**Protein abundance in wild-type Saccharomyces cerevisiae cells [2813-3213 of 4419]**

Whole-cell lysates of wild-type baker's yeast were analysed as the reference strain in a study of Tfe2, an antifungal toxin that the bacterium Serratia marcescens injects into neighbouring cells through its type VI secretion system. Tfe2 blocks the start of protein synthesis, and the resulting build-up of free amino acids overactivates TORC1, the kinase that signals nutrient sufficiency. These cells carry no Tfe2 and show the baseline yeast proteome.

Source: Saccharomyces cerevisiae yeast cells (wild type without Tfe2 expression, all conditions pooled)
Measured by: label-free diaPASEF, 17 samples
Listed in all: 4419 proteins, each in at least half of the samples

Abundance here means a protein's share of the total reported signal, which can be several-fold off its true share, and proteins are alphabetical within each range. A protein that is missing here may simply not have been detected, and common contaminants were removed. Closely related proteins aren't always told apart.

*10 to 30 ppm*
ACE2
ACF4
ADA2
AIM3
ALG1
ALT2
ANR2
APL1
APS3
ASI3
ASK10
ATE1
ATG18
ATG34
ATG7
ATS1
AVT4
AVT6
BAS1
BEM4
BET4
BIR1
BLM10
BMT5
BNI1
BRN1
BRR1
BRR2
BUD2
BUL1
CAF40
CBT1
CCL1
CDC123
CDC16
CDC24
CDC25
CDC43
CDD1
CFD1
CFT1
CFT2
CHS2
CIA1
CLA4
CNE1
COG4
COQ3
COQ5
COX16
COX23
CPR8
CSA1
CSE4
CTF8
CTK2
CTM1
CTR1
CUE3
CYR1
DAL3
DBF20
DCD1
DGK1
DMA2
DML1
DOA4
DOT6
DPH6
DRN1
DUN1
EBS1
ECM31
ECM32
ECM38
EDS1
EGH1
ERV41
ETT1
EXO84
FAP1
FAR11
FAU1
FHL1
FIR1
FMO1
FOL3
GCN5
GCR1
GEA2
GID7
GID8
GIP2
GIP4
GIS1
GPB1
GPN3
GRE2
GRX5
GTB1
GYP1
GYP5
HAT2
HDA2
HEH2
HFA1
HIR2
HPR1
HTD2
HUA1
ICP55
IES3
IGD1
INM2
IOC3
IRA2
IRC21
IRC5
IRR1
ISF1
IXR1
JEN1
JJJ1
JSN1
KIN3
KRE5
KTI12
LAG2
LAM1
LAM4
LAM6
LEA1
LOT6
LPX1
MCD1
MDM10
MDM34
MDM36
MDS3
MED4
MEP1
MET30
MET4
MGR3
MIL1
MIX17
MMT1
MNR2
MNT3
MOT3
MPC1
MRS4
MRX3
MSB3
MSM1
MSO1
MSR1
MTC5
MTF2
MTG2
MUD2
MYO1
NAF1
NAM8
NAT2
NAT3
NBP35
NEO1
NNT1
NRP1
NSI1
NUR1
OCA6
OCT1
OMA1
ORC2
ORC4
ORC5
ORC6
OTU1
PAN2
PAN3
PCP1
PDE1
PDP3
PDR1
PDR12
PDS5
PEF1
PEP3
PEP8
PET111
PEX1
PEX13
PEX14
PEX17
PEX25
PEX30
PEX5
PEX6
PFA4
PGC1
PHR1
PIN3
PIR1
PKH1
PKH2
PKP1
PMA2
POL32
POP6
PPG1
PRM5
PRP16
PRP39
PRP45
PRP8
PRY2
PSH1
PSY4
PTA1
PTI1
PUF2
PXP1
RAD1
RAD16
RAD3
RAD50
RAD7
RBA50
RCF1
RCO1
RCR1
RCR2
REH1
REP1
REX3
REX4
RGD1
RIB2
RIB7
RIM20
RIM4
RKM1
RKM2
RKM4
RKM5
RKR1
RMD1
RMR1
RNH202
RNH203
RPC11
RPC25
RPC31
RPC34
RPC53
RQC1
RRD2
RSC4
RTK1
RTR1
RTT107
RUB1
SAC3
SAL1
SAM3
SAP30
SBH1
SCO2
SEC15
SEC2
SEC8
SEG2
SET1
SFT1
SGF73
SHE1
SHE2
SHE4
SHQ1
SIP3
SIR3
SKG6
SKI6
SKM1
SKP2
SKY1
SLH1
SLK19
SNC2
SNF12
SNF5
SNU23
SNU71
SOG2
SOK1
SOK2
SPC98
SPT2
SPT7
SQS1
SRC1
SRP102
SSK2
SSN3
SSU72
STB1
STE11
STF2
SUR1
TAD3
TAF1
TAF3
TAF4
TAM41
TAO3
TCO89
TDA5
TFC1
TFC6
TGL1
THI20
THP2
TIM18
TLG2
TNA1
TOA2
TOR2
TPK1
TRM12
TRM44
TSC11
TSR2
TSR4
TY1A-DR2
UBC8
UBP10
UBP12
UBP2
UBX3
UFO1
URH1
USB1
VAB2
VAM6
VBA1
VHS2
VMS1
VNX1
VPS25
VPS3
VPS36
VPS41
VPS53
VPS64
VPS75
VPS9
WAR1
WTM2
WWM1
YAF9
YAP1801
YAP3
YBL081W
YBL086C
YBR062C
YBR197C
YCR016W
YCR023C
YCR061W
YCS4
YDR262W
YDR286C
YEL043W
YEL077C
YFR016C
YFR045W
YGL140C
YGL159W
YGR122W
YGR283C
YHR202W
YIL077C
YJL049W
YJR085C
YJU2
YLL032C
YMC2
YML082W
YMR102C
YMR130W
YNL058C
YNR048W
YOS9
YPK3
YRB30
YRF1-3/YRF1-7/YRF1-6
YSH1
YTA7
YVH1